Title: Smg8, Nonsense-mediated mRNA decay factor SMG8, Mus musculus

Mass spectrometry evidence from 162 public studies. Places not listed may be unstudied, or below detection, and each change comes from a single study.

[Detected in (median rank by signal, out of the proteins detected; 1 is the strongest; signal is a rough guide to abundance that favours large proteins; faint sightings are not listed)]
- cortical GFP-negative cells	no. 430 of 4700 (1 study)
- T-cell blasts	no. 1000 of 4100 (1 study)
- cancer-associated fibroblasts	no. 1500 of 5500 (1 study)
- spinal cord neural stem cells	no. 1800 of 5400 (1 study)
- activated CD4+ T cells	no. 1700 of 4600 (2 studies, 1700 to 1800)
- Hepa 1-6 cells	no. 2400 of 7800 (1 study)
- naive CD4+ T cells	no. 1800 of 4200 (2 studies, 1400 to 2300)
- B16-F10 cells	no. 2400 of 7400 (1 study)
- ML-1 cells	no. 2600 of 7000 (1 study)
- NIH-3T3 cells	no. 2700 of 6800 (1 study)
- bone marrow-derived macrophages	no. 2900 of 7800 (3 studies, 2200 to 3000)
- Th2 cells	no. 2800 of 7200 (2 studies, 2800 to 2900)
- mini-oocytes	no. 2600 of 6000 (1 study)
- pancreas	no. 3100 of 7900 (1 study)
- embryo head	no. 3000 of 7400 (1 study)
- γδT17 cells	no. 2700 of 6100 (1 study)
- retinal progenitor cells	no. 2500 of 4700 (1 study)
- lymph node T cells	no. 3000 of 7000 (1 study)
- activated B cells	no. 3200 of 7800 (2 studies, 3100 to 3300)
- E0771 cells	no. 2900 of 6000 (1 study)
- round spermatids	no. 3100 of 7000 (1 study)
- B cells	no. 3100 of 6800 (2 studies, 2700 to 3400)
- gastruloids	no. 2700 of 5000 (1 study)
- blood myeloid cells	no. 3000 of 6000 (1 study)
- lung fibroblasts	no. 3200 of 7100 (1 study)
- colon epithelial cells	no. 3400 of 7700 (1 study)
- nucleus pulposus	no. 2500 of 4300 (1 study)
- bone marrow inflammatory monocytes	no. 3200 of 6700 (1 study)
- C2C12 cells	no. 3300 of 7200 (1 study)
- pancreatic cancer cells	no. 3300 of 7100 (1 study)
- full-grown oocytes	no. 2500 of 4200 (1 study)
- MII oocytes	no. 2900 of 5200 (2 studies, 2800 to 2900)
- N9 microglia	no. 3200 of 6300 (1 study)
- oocytes	no. 2800 of 4700 (2 studies, 1700 to 3800)
- pericytes	no. 2800 of 5000 (1 study)
- cytotoxic T cells	no. 3300 of 6700 (4 studies, 3100 to 3800)
- glomeruli	no. 4100 of 9700 (1 study)
- retina	no. 3300 of 6500 (2 studies, 3200 to 3500)
- striatum	no. 3800 of 8300 (2 studies, 3700 to 3900)
- spleen B cells	no. 3200 of 5900 (2 studies, 3000 to 3500)
- cortical neurons (Mus musculus with West Nile virus)	no. 2900 of 4800 (1 study)
- lung neutrophils	no. 2700 of 4200 (1 study)
- cortical neurons	no. 3300 of 6200 (4 studies, 3100 to 4100)
- iKras PDAC cells	no. 3000 of 5100 (1 study)
- lung	no. 4000 of 8800 (4 studies, 3500 to 6100)
- embryonic stem cells	no. 3100 of 5300 (18 studies, middle half 2800 to 3700)
- late 1-cell embryo	no. 3100 of 5200 (2 studies)
- podocytes	no. 3700 of 7400 (1 study)
- spermatocytes	no. 3600 of 7000 (1 study)
- anterior presomitic mesoderm	no. 3700 of 7500 (1 study)
- spermatogonia	no. 3400 of 5900 (2 studies, 3200 to 3500)
- cortical astrocytes	no. 3500 of 6500 (1 study)
- colon	no. 4100 of 8700 (2 studies, 3800 to 4500)
- NSC-34 cells	no. 3500 of 6300 (1 study)
- blood progenitor cells	no. 4000 of 8300 (1 study)
- posterior presomitic mesoderm	no. 3800 of 7400 (1 study)
- soleus muscle	no. 3100 of 4800 (1 study)
- brain	no. 4000 of 7800 (5 studies, 2100 to 4300)
- somites	no. 3900 of 7500 (1 study)
- cerebral cortex	no. 4200 of 8600 (1 study)
- CD4+ T cells	no. 3800 of 7100 (5 studies, 3800 to 5000)
- B16 cells	no. 3400 of 5600 (1 study)
- MutuDC cells	no. 3700 of 6400 (1 study)
- immortalized bone marrow-derived macrophages	no. 3200 of 4900 (3 studies, 2100 to 4400)
- MH22a cells	no. 3700 of 6300 (1 study)
- embryo	no. 3400 of 5400 (2 studies, 3200 to 3600)
- hippocampus	no. 4100 of 7700 (3 studies, 3100 to 4800)
- late 2-cell embryo	no. 3400 of 5200 (2 studies, 3300 to 3500)
- muscle stem cells	no. 3900 of 6900 (1 study)
- forebrain	no. 4200 of 7600 (1 study)
- CGR8 cells	no. 3700 of 6000 (1 study)
- cardiac outflow tract	no. 3800 of 6200 (1 study)
- fibroblasts	no. 4300 of 7900 (1 study)
- CD8+ T cells	no. 4200 of 7100 (8 studies, middle half 3400 to 4400)
- primary myoblasts	no. 3800 of 6000 (1 study)
- T cells	no. 4400 of 7400 (1 study)
- IMG microglial cells	no. 4500 of 7700 (2 studies, 4400 to 4600)
- Neuro-2a cells	no. 4400 of 7200 (2 studies, 4300 to 4400)
- embryonic fibroblasts	no. 4200 of 6800 (13 studies, middle half 3500 to 4600)
- Th17 cells	no. 4000 of 6000 (1 study)
- BV-2 cells	no. 4100 of 6200 (3 studies, 3100 to 4500)
- head	no. 3900 of 5800 (1 study)
- J774A.1 cells	no. 4000 of 5900 (1 study)
- spleen	no. 4900 of 8600 (3 studies, 4000 to 5600)
- cultured microglia	no. 4400 of 7000 (1 study)
- microglia	no. 4900 of 8300 (2 studies, 4900 to 5000)
- prefrontal cortex	no. 4300 of 6200 (1 study)
- thoracic aorta	no. 4900 of 7900 (1 study)
- kidney	no. 5300 of 9400 (2 studies, 4900 to 5800)
- testis	no. 5100 of 8600 (3 studies, 2100 to 5600)
- spinal cord stem cell cultures	no. 4900 of 7700 (1 study)
- cerebellum	no. 4600 of 6900 (1 study)
- thymus	no. 4900 of 7900 (2 studies, 4500 to 5400)
- mast cells	no. 4500 of 6600 (1 study)
- primary neurons	no. 5400 of 9200 (1 study)
- kidney glomerulus	no. 5300 of 8800 (1 study)
- pluripotent stem cells	no. 4700 of 7000 (1 study)
- liver	no. 5200 of 8300 (4 studies, 3100 to 6000)
- spinal cord macrophages	no. 5600 of 8400 (1 study)
- thalamus	no. 5800 of 8800 (1 study)
- hepatoma cells	no. 5900 of 8600 (1 study)
- visceral adipose tissue	no. 6000 of 8700 (1 study)
- subcutaneous adipose tissue	no. 6000 of 8700 (1 study)

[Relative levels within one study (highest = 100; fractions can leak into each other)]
- fractions of neural stem cells: cytosol 100, whole 66, nucleus 29

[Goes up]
- LPS (24 h) vs untreated, in Kdm5b knockout cells, in immortalized adult-derived mouse microglial (IMG) cells: 1.5-fold (n=3)
- LPS (12 h) vs untreated, in immortalised bone marrow-derived macrophages (iBMDM) from mice, control sgRNA: 1.6-fold (n=4)
- wild-type Citrobacter rodentium infection vs uninfected, in intestinal epithelial cells isolated from the colon of mice: 1.3-fold (n=2)
- hepatocyte-specific Atg7 knockout vs control, in cytoplasmic fraction of livers from 3-month-old C57BL/6 mice: 2.3-fold
- 4 weeks vs 1 week of age, in spleen of C57BL/6J mice: 1.5-fold (n=10)

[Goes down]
- CYLD-deficient vs wild-type, day 3 of reprogramming, in mouse embryonic fibroblasts and early iPSC colonies during reprogramming with Yamanaka factors: 1.6-fold (n=3)
- transfected Kdo2-lipid A (1 ng/mL, 24 h) vs untreated, in immortalized bone-marrow-derived macrophages from mice: 1.6-fold (n=3)
- Pam3CSK4 priming then transfected Kdo2-lipid A vs untreated, in immortalized bone-marrow-derived macrophages from mice: 1.5-fold (n=3)
- Pam3CSK4 priming then transfected lipid IVa vs untreated, in immortalized bone-marrow-derived macrophages from mice: 1.6-fold (n=3)
- p62 T352A knock-in vs p62 wild type, both with hepatocyte Atg7 knockout, in cytoplasmic fraction of livers from 3-month-old C57BL/6 mice: 2.1-fold

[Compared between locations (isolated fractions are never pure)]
- GFP-positive interneurons vs GFP-negative cells, both sham, in Mus musculus: 3.5-fold lower (n=6)
- nucleus vs whole cell input, in mouse neural stem cells: 2.2-fold lower (n=4)
- nucleus vs cytosol, in mouse neural stem cells: 3.4-fold lower (n=4)
- TIS vs parental cell lysate, in Mus musculus T-cell blasts: 7.3-fold lower (n=3)
- exosomes vs parental cell lysate, in Mus musculus T-cell blasts: 14-fold lower (n=3)
- TIS vs parental cell lysate, in Mus musculus T-cell blasts: 6.4-fold lower (n=3)
- exosomes vs parental cell lysate, in Mus musculus T-cell blasts: 3.9-fold lower (n=3)

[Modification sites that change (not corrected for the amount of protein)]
- S668 phosphorylation (Q8VE18): Ybx1 shRNA knockdown vs non-targeting shRNA, in mouse Ba/F3 pro-B cells expressing JAK2 V617F: 1.5-fold higher (n=4)